Bos taurus EFR3A – Protein EFR3 homolog A

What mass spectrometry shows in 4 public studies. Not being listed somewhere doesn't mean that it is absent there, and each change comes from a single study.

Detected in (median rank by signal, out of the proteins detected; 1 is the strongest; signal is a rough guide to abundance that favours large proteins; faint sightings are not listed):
- sperm  no. 880 of 2500 (1 study)
- kidney  no. 2900 of 5200 (1 study)

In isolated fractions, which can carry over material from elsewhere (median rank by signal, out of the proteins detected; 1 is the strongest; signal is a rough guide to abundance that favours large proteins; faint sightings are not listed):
- seminal plasma, extracellular vesicles  no. 420 of 1800 (1 study)
- rod outer segments, membranes  no. 810 of 2900 (1 study)